## Mus musculus Col3a1 – Collagen alpha-1(III) chain [P08121]

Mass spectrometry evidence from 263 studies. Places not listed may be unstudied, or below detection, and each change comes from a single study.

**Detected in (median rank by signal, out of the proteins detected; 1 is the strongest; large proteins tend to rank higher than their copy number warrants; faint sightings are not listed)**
back skin dermis — no. 3 of 1900 (1 study)
ear dermis — no. 4 of 2000 (1 study)
skin fibroblasts — no. 15 of 5400 (1 study)
fibroblasts — no. 51 of 7900 (1 study)
amniotic fluid — no. 25 of 530 (1 study)
tendon — no. 83 of 2300 (3 studies, 15 to 780)
blood myeloid cells — no. 140 of 6000 (1 study)
cornea — no. 60 of 1100 (1 study)
periodontal ligament — no. 65 of 500 (1 study)
calvaria — no. 210 of 4600 (1 study)
3T3-L1 adipocytes — no. 170 of 3000 (1 study)
paw skin — no. 260 of 6900 (2 studies, 160 to 360)
skin — no. 210 of 2600 (4 studies, 22 to 710)
tail tendon — no. 200 of 2300 (1 study)
flexor digitorum brevis muscle — no. 180 of 1700 (1 study)
thoracic aorta — no. 430 of 7900 (1 study)
ascites — no. 220 of 1500 (2 studies, 200 to 230)
lymph node fibroblastic reticular cells — no. 330 of 2800 (1 study)
lung fibroblasts — no. 560 of 7100 (1 study)
neural progenitor cells — no. 390 of 2400 (1 study)
muscle — no. 500 of 3500 (2 studies, 240 to 750)
cerebrospinal fluid — no. 280 of 1100 (7 studies, 240 to 420)
sciatic nerve — no. 670 of 5500 (6 studies, 36 to 2800)
Pfa1 embryonic fibroblasts — no. 490 of 2800 (1 study)
C2C12 myotubes — no. 580 of 3800 (3 studies, 250 to 660)
synovial fluid — no. 420 of 2000 (1 study)
TtT/GF cells — no. 440 of 2000 (1 study)
back skin — no. 630 of 3600 (1 study)
tenocytes — no. 840 of 6200 (1 study)
bronchoalveolar lavage fluid — no. 350 of 1100 (1 study)
subcutaneous white adipose tissue — no. 850 of 6100 (3 studies, 690 to 1200)
blood serum — no. 320 of 840 (3 studies, 99 to 390)
soleus muscle — no. 720 of 4200 (5 studies, 280 to 1100)
NCU10K cells — no. 670 of 3600 (1 study)
blood plasma — no. 320 of 830 (11 studies, middle half 170 to 500)
cecal submucosal edema — no. 520 of 2100 (1 study)
urine — no. 290 of 580 (1 study)
embryonic fibroblasts — no. 990 of 6400 (20 studies, middle half 540 to 2100)
gonadal adipose tissue — no. 1100 of 6400 (1 study)
Hoxb8-FL cells — no. 740 of 2600 (1 study)
NIH-3T3 cells — no. 990 of 4600 (6 studies, 84 to 1900)
MEF cells — no. 1100 of 5100 (1 study)
gastrocnemius muscle — no. 730 of 2300 (4 studies, 27 to 2200)
skeletal muscle — no. 950 of 3600 (11 studies, middle half 450 to 1300)
femur — no. 970 of 3700 (2 studies, 170 to 1800)
epididymal white adipose tissue — no. 1200 of 5500 (4 studies, 920 to 1400)
pelvis — no. 1300 of 6100 (1 study)
aortic arch — no. 720 of 1900 (2 studies, 250 to 1200)
forepaw — no. 960 of 3500 (1 study)
pericytes — no. 1200 of 5000 (1 study)
calvarial osteoblasts — no. 1200 of 4800 (1 study)
dorsal root ganglion — no. 1600 of 8800 (2 studies, 1300 to 1900)
immortalized macrophages — no. 1200 of 4900 (1 study)
cardiac outflow tract — no. 1400 of 6200 (1 study)
diaphragm — no. 1400 of 6100 (1 study)
left ventricle — no. 1300 of 5100 (2 studies, 450 to 2100)
muscle-tendon junction — no. 1100 of 3400 (1 study)
superior mesenteric artery — no. 950 of 2400 (1 study)
tibialis anterior muscle — no. 980 of 2500 (2 studies, 700 to 1300)
forearm bone — no. 1600 of 6400 (1 study)
lung — no. 1600 of 6300 (12 studies, middle half 830 to 2600)
aorta — no. 1400 of 4400 (3 studies, 1300 to 1400)
CLU177 cells — no. 1400 of 4100 (1 study)
lung tumor — no. 1600 of 5500 (1 study)
ileum (Mus musculus with Schistosoma mansoni) — no. 750 of 1100 (1 study)
testis — no. 2400 of 9600 (2 studies, 2000 to 2700)
hepatocytes — no. 1500 of 3600 (2 studies, 530 to 2400)
colon — no. 2100 of 7500 (5 studies, 52 to 4200)
brown adipose tissue — no. 1800 of 5300 (4 studies, 610 to 5300)
C2C12 cells — no. 2200 of 6100 (2 studies, 950 to 3500)
jejunum — no. 2500 of 7600 (2 studies, 1900 to 3100)
stomach — no. 2600 of 7700 (3 studies, 1300 to 3900)
large intestine — no. 2500 of 7300 (1 study)
E0771 cells — no. 2300 of 6000 (1 study)
muscle stem cells — no. 2500 of 6900 (1 study)
heart — no. 2100 of 4500 (14 studies, middle half 1700 to 2600)
bone marrow-derived macrophages — no. 2800 of 8000 (2 studies, 1900 to 3700)
embryo head — no. 2700 of 7400 (1 study)
quadriceps muscle — no. 2000 of 4000 (3 studies, 1000 to 3400)
pancreatic islets — no. 2800 of 7000 (2 studies, 2700 to 2800)
mammary xenograft tumor (Homo sapiens with Mus musculus) — no. 3000 of 8100 (1 study)
granulosa cells — no. 1900 of 3200 (1 study)
pancreatic epithelial cells — no. 2500 of 5400 (1 study)
small intestine — no. 2500 of 5200 (1 study)
adipose tissue — no. 2900 of 6500 (1 study)
ovary — no. 3000 of 6900 (2 studies, 2100 to 3900)
glomerulus — no. 2600 of 5000 (2 studies, 1900 to 3300)
intestine — no. 3300 of 7800 (2 studies, 1400 to 5100)
right atrium — no. 2800 of 5500 (2 studies, 1900 to 3700)
colon (Mus musculus with Citrobacter rodentium) — no. 2600 of 4700 (1 study)
gonadal white adipocytes — no. 3500 of 7600 (1 study)
Pfa1 cells — no. 2500 of 4100 (1 study)
liver — no. 3000 of 5600 (13 studies, middle half 2100 to 3500)
primary myoblasts — no. 3100 of 6000 (1 study)
pancreatic cancer organoids — no. 2900 of 5100 (1 study)
head — no. 3100 of 5800 (1 study)
subcutaneous adipose tissue — no. 3400 of 6200 (2 studies, 2000 to 4700)
neuroblastoma tumor — no. 3900 of 8200 (2 studies, 2300 to 5500)
natural killer cells — no. 3000 of 4600 (1 study)
spleen — no. 4000 of 8300 (2 studies, 3200 to 4800)
visceral adipose tissue — no. 3700 of 6300 (2 studies, 2500 to 4900)
CD8+ T cells — no. 4100 of 6900 (2 studies, 4100 to 4200)
pancreas — no. 4500 of 7400 (2 studies, 4400 to 4600)
forebrain — no. 4600 of 7600 (1 study)
somites — no. 4800 of 7500 (1 study)
ML-1 cells — no. 4900 of 7100 (1 study)
podocytes — no. 5100 of 7400 (1 study)

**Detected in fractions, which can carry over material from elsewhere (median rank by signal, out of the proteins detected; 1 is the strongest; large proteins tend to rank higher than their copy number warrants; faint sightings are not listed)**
3T3-J2 fibroblasts, culture medium — no. 8 of 1100 (1 study)
C2C12 myotubes, culture medium — no. 9 of 1200 (1 study)
dermal fibroblasts, culture medium — no. 9 of 510 (3 studies, 9 to 32)
fibroblasts, culture medium — no. 30 of 1900 (2 studies, 18 to 42)
pancreas, extracellular matrix-enriched fraction — no. 41 of 1200 (1 study)
pancreas, extracellular matrix — no. 17 of 200 (1 study)
SCLC cells, extracellular vesicles — no. 95 of 2300 (1 study)
tail tendon, high salt/SDS extract — no. 68 of 1100 (1 study)
astrocytes, culture medium — no. 120 of 3400 (1 study)
liver, extracellular matrix — no. 110 of 2800 (1 study)
embryonic fibroblasts, culture medium — no. 110 of 2300 (2 studies, 26 to 200)
C2C12 cells, extracellular vesicles — no. 57 of 540 (1 study)
brown adipocytes, mitochondria — no. 180 of 3200 (1 study)
skeletal muscle, insoluble fraction — no. 140 of 1800 (1 study)
HEp3 xenograft tumor, extracellular matrix (Homo sapiens with Mus musculus) — no. 47 of 180 (1 study)
MC3T3-E1 osteoblasts, extracellular vesicles — no. 95 of 650 (1 study)
mouse embryonic fibroblasts, extracellular vesicles — no. 78 of 380 (1 study)
heart, decellularized extracellular matrix — no. 240 of 2600 (1 study)
MC38 cells, culture medium — no. 230 of 1800 (1 study)
bone marrow neutrophils, neutrophil extracellular traps (Mus musculus with SFTS virus) — no. 380 of 4200 (1 study)
primary myoblasts, cytoplasm — no. 410 of 3800 (1 study)
9091 pancreatic cancer cells, culture medium — no. 510 of 2700 (1 study)
early differentiated embryonic stem cells, chromatin — no. 650 of 4200 (1 study)
gonadal white adipocytes, culture medium — no. 1200 of 6900 (1 study)
lung, nuclear extract — no. 1800 of 7400 (1 study)
C2C12 cells, cytoplasm — no. 1800 of 6900 (1 study)

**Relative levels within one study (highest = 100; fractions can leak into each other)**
skeletal muscle 100, spleen 45, telencephalon 21, cerebellum 19, down to heart 14
lung 100, subcutaneous white adipose tissue 51, skeletal muscle 37, gonadal adipose tissue 33, down to heart 10
paw skin 100, dorsal root ganglion 15, sciatic nerve 9

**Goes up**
low-quality vs standard-quality feeder layer, medium at 6 h, in conditioned medium of lethally irradiated mouse 3T3-J2 fibroblast feeder cells: 2.4-fold (n=3)
low-quality vs standard-quality feeder layer, medium at 16 h, in conditioned medium of lethally irradiated mouse 3T3-J2 fibroblast feeder cells: 7.8-fold (n=3)
trametinib plus nintedanib (3 days) vs untreated, in secreted proteins in concentrated culture supernatant of mouse 9091 pancreatic cancer cells: 5.4-fold (n=3)
trametinib plus nintedanib (7 days) vs untreated, in secreted proteins in concentrated culture supernatant of mouse 9091 pancreatic cancer cells: 4.4-fold (n=3)
angiotensin II infusion vs saline, in aorta segments of adult male Ldlr-/- mice: 3.7-fold (n=48)
angiotensin II infusion vs no angiotensin II, in control mice, in whole aorta of Srf-floxed mice treated with tamoxifen: 1.8-fold (n=6)
anti-CD40 (40 h) vs naive, in B cells purified from lymph nodes of adult C57BL/6 mice: 3-fold (n=3)
Psme3 siRNA vs control luciferase siRNA, in mouse C2C12 myoblast cells: 2.1-fold (n=2)
T-cadherin siRNA vs control siRNA, in C2C12 mouse myotubes: 1.5-fold (n=4)
wild-type C. rodentium-attached cells (6 dpi) vs uninfected, in EpCAM+ colonic epithelial cells sorted from distal colon of C57BL/6 mice: 1.7-fold (n=3)
C. rodentium-attached vs non-attached cells, wild-type infection at 6 dpi, in EpCAM+ colonic epithelial cells sorted from distal colon of C57BL/6 mice: 3-fold (n=3)
C. rodentium-attached vs non-attached cells, CRM12 infection at 6 dpi, in EpCAM+ colonic epithelial cells sorted from distal colon of C57BL/6 mice: 2.2-fold (n=3)
treated vs untreated, in distal colon of mice: 3.3-fold (n=8)
CYLD-deficient vs wild-type, day 3 of reprogramming, in mouse embryonic fibroblasts and early iPSC colonies during reprogramming with Yamanaka factors: 2.6-fold (n=3)
Elp3 knockout vs control, both DMSO, in mouse EPP2 pancreatic cancer cells with doxycycline-induced Cas9: 3.6-fold (n=5)
AAV wild-type Rbm20 vs PBS, in wild-type mice, in hearts of mice: 1.8-fold (n=4)
unilateral ureteral obstruction vs sham operation, in kidney of adult mice: quantified only in UUO (n=5)
liver-specific Uox knockout vs control, in kidney of mice with hepatocyte-specific Uox deletion and control mice: 2.6-fold (n=6)
CCl4 vs olive oil control, in liver of male C57BL/6 mice: 3.1-fold (n=3)
hepatocyte Tsc1 knockout with RagA GTP vs wild type, in livers of adult female mice after 24 h fasting: 4-fold (n=4)
hepatocyte-specific Atg7 knockout vs control, in cytoplasmic fraction of livers from 3-month-old C57BL/6 mice: 5.1-fold
hepatocyte Atg7 knockout with p62 S351A vs control, in cytoplasmic fraction of livers from 3-month-old C57BL/6 mice: 6.4-fold
HCC recurrence vs no recurrence, in distant normal liver tissue of mice with hepatocellular carcinoma: 16-fold (n=7)
with gut microbiota vs germ-free, both fed echium oil diet, in liver of mice: quantified only in MPF echium (n=5)
with gut microbiota vs germ-free, both fed high oleic safflower oil diet, in liver of mice: 1.7-fold (n=5)
bleomycin (21 days) vs PBS, in wild type, in lung of adult C57BL/6J mice: 1.6-fold (n=3)
RNF185 shRNA knockdown vs empty pLKO vector control, in mouse prostate cancer MPC3 cells: 2.6-fold (n=3)
dTAGV-1 (48 h) vs DMSO, in neural stem cells differentiated in culture from mouse embryonic stem cells with a degron-tagged Mettl9: 1.6-fold (n=5)
valinomycin with oleic acid vs valinomycin alone, in mouse NIH-3T3 fibroblasts: quantified only in Valinomycin + oleic acid (n=3)
cerulein-induced acute pancreatitis vs sham, in pancreas of mice: 3.1-fold (n=6)
treated vs untreated, in proximal colon of mice: 6.2-fold (n=8)
Pkp2 conditional knockout vs control, in right ventricle of mice: 1.9-fold (n=5)
smooth muscle-specific LRP1 knockout vs wild type, in superior mesenteric artery of 14-week-old mice: 2.5-fold (n=4)
oim/oim vs wild type, C57BL/6J background, in tail tendon of 18-week-old female C57BL/6J mice, high-salt and SDS extract fraction: 13-fold (n=3)

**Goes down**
50 uM H2O2 for 12 h vs untreated, in mouse 661W photoreceptor-derived cells: 1.6-fold (n=3)
day 15 vs day 13, in amniotic fluid of mouse fetuses: 1.6-fold (n=3)
anti-IgM (40 h) vs naive, in B cells purified from lymph nodes of adult C57BL/6 mice: quantified only in naive (n=3)
anti-IgM + anti-CD40 (40 h) vs naive, in B cells purified from lymph nodes of adult C57BL/6 mice: quantified only in naive (n=3)
anti-IgM + anti-CD40 + IL-4 (40 h) vs naive, in B cells purified from lymph nodes of adult C57BL/6 mice: quantified only in naive (n=3)
anti-IgM + IL-4 (40 h) vs naive, in B cells purified from lymph nodes of adult C57BL/6 mice: quantified only in naive (n=3)
LPS (3 h) vs saline, in top7-abundant-protein-depleted plasma of C57BL/6J mice: 3.2-fold (n=3)
LPS (4 h) vs saline, in top7-abundant-protein-depleted plasma of C57BL/6J mice: 4.3-fold (n=3)
5 days after Trypanosoma brucei brucei infection vs before infection, in haptoglobin-knockout mice, in blood plasma of haptoglobin-knockout mice: 4.4-fold (n=4)
12 days after Trypanosoma brucei brucei infection vs before infection, in control Black mice, in blood plasma of C57BL/6 (Black) mice: 3-fold (n=3)
12 days after Trypanosoma brucei brucei infection vs before infection, in haptoglobin-knockout mice, in blood plasma of haptoglobin-knockout mice: 6.5-fold (n=3)
adenine-induced chronic kidney disease vs control diet, both vehicle-treated, in blood serum of adult male C57BL/6JCrl mice: 1.7-fold (n=5)
H. pylori gavage (4 weeks) vs water gavage, in serum of mice: 6.4-fold (n=6)
Mtch2 siRNA knockdown vs control siRNA, in mitochondria isolated from immortalized mouse brown adipocytes differentiated in culture: 1.9-fold (n=4)
AICAR (0.5 mM, 6 h) vs untreated, in conditioned serum-free medium of differentiated C2C12 myotubes: 1.6-fold (n=5)
FOXK1 overexpression vs empty vector, non-stimulated, in primary CD4+ T cells from mice transduced with a Foxk1 vector vs primary CD4+ T cells from mice transduced with an empty vector: 1.5-fold (n=4)
FOXK1 overexpression vs empty vector, both activated with CD3/CD28 for 24 h, in primary CD4+ T cells from mice transduced with a Foxk1 vector vs primary CD4+ T cells from mice transduced with an empty vector: 1.7-fold (n=4)
FOXK1 overexpression vs empty vector, both activated with CD3/CD28 for 48 h, in primary CD4+ T cells from mice transduced with a Foxk1 vector vs primary CD4+ T cells from mice transduced with an empty vector: 2.3-fold (n=4)
CD3/CD28 activation for 48 h vs non-stimulated, empty vector, in primary CD4+ T cells from mice transduced with an empty vector: 1.6-fold (n=4)
18 months vs 3 months of age, A30P transgenic, in cerebrospinal fluid of mice: 2.1-fold (n=6)
oxaliplatin (25 uM, 48 h) vs vehicle, in cultured dorsal root ganglion explants of adult wild-type mice: 1.6-fold (n=4)
day 3 vs day 0 of reprogramming, wild-type, in mouse embryonic fibroblasts and early iPSC colonies during reprogramming with Yamanaka factors: 2.1-fold (n=3)
200 nM halofuginone (5 h) vs untreated, in eIF2α S/S cells, in mouse embryonic fibroblasts with wild-type eIF2α (S/S): 2.6-fold (n=2)
50 nM rapamycin (40 h) vs DMSO in Elp3 knockout cells, in mouse EPP2 pancreatic cancer cells with doxycycline-induced Cas9: 1.9-fold (n=5)
medium from Atg7 knockout adipocytes vs medium from wild type adipocytes, both on high-fat diet, in medium conditioned for 24 h by gonadal white adipose tissue adipocytes from high-fat-diet-fed mice: 2.7-fold (n=4)
hypoxia (10% O2) 24 h vs normoxia, in mouse HL-1 cardiomyocyte cells: 2.4-fold (n=3)
wild-type Citrobacter rodentium infection vs uninfected, in intestinal epithelial cells isolated from the colon of mice: 1.3-fold (n=2)
4 weeks vs 1 week of age, in kidney of C57BL/6J mice: 2.7-fold (n=10)
NPLC0393 vs no NPLC0393, both with CCl4, in liver of male C57BL/6 mice: 1.4-fold (n=3)
4 weeks vs 1 week of age, in liver of C57BL/6J mice: 1.9-fold (n=10)
450 mOsm/l medium vs 350 mOsm/l control, both at 37 °C, in quiescent primary lung fibroblasts from mice, grown to confluence in culture: 2.1-fold (n=2)
Ba-EVs (periodontitis model) vs control EVs, in extracellular vesicles from mouse macrophage cultures: 1.4-fold (n=3)
osmotic stress (sucrose 450 mosm/L, 24 h) vs control medium, both mock transfected, in mouse embryonic fibroblast (MEF) cells: 4.1-fold (n=5)
osmotic stress (sucrose 450 mosm/L, 24 h) vs control medium, both Bpgm knockdown, in mouse embryonic fibroblast (MEF) cells: 4.6-fold (n=5)
10% vs 1% fetal calf serum (48 h), in mouse NIH 3T3 fibroblasts: 5.5-fold (n=3)
valinomycin vs vehicle, in mouse NIH-3T3 fibroblasts: quantified only in DMSO control (n=3)
cycloheximide vs control, in mouse NIH/3T3 fibroblasts: 3.2-fold (n=4)
Erk1 R84H vs wild-type Erk1, day 3, in NIH3T3 mouse fibroblast stable clones expressing human Erk1: 1.6-fold (n=3)
14-week-old vs 4-week-old females, in paw skin (dermis and epidermis) of C57BL/6J mice: 7.1-fold (n=4)
siRNA knockdown vs negative control siRNA, in cultured NG2-positive pericytes from mouse skin: 1.8-fold (n=3)
14-week-old vs 4-week-old females, in sciatic nerve of C57BL/6J mice: 3.4-fold (n=3)

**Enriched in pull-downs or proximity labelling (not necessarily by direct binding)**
HDAC6 pull-down in wild-type vs HDAC6 knockout cells, both infected with influenza A virus, in anti-HDAC6 pull-downs from mouse fibroblast cells: 6.6-fold (n=3)
B2 SINE 5' fragment RNA pull-down vs biotin-only pull-down, in sciatic nerve axoplasm of mice, pulled down with biotinylated RNA: 2.9-fold (n=3)
B2 SINE 3' fragment RNA pull-down vs biotin-only pull-down, in sciatic nerve axoplasm of mice, pulled down with biotinylated RNA: 2.3-fold (n=3)

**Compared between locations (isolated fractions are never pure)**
brain capillary fraction vs whole brain lysate, in Mus musculus: 9.8-fold higher (n=4)
distal vs proximal colon epithelium, in Mus musculus: 1.8-fold higher (n=4)
dorsal spinal cord vs dorsal root ganglia, in Mus musculus: quantified only in DRG (n=6)
heart vs skeletal muscle, in Mus musculus: 6.8-fold lower (n=4)
kidney vs liver, ZT4, in Mus musculus nuclear extract: 1.7-fold lower (n=3)
lung vs liver, ZT10, in Mus musculus nuclear extract: 6-fold higher (n=3)
tendon vs central muscle, in soleus muscle of mice, dissected into parts: 2.7-fold higher (n=4)

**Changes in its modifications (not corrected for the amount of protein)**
S1248 phosphorylation (P08121): TNF vs untreated, both unstimulated, in mouse 3T3-L1 adipocytes differentiated in culture: 4.6-fold lower (n=4)
S1381 phosphorylation (P08121): chronic insulin vs untreated, both insulin-stimulated, in mouse 3T3-L1 adipocytes differentiated in culture: 1.9-fold higher (n=4)
S1381 phosphorylation (P08121): dexamethasone vs untreated, both insulin-stimulated, in mouse 3T3-L1 adipocytes differentiated in culture: 1.6-fold higher (n=4)
S93 O-GalNAc glycosylation (P08121): Galnt3 knockout vs wild type, in submandibular gland of six-month-old female mice: 1.3-fold lower (n=2)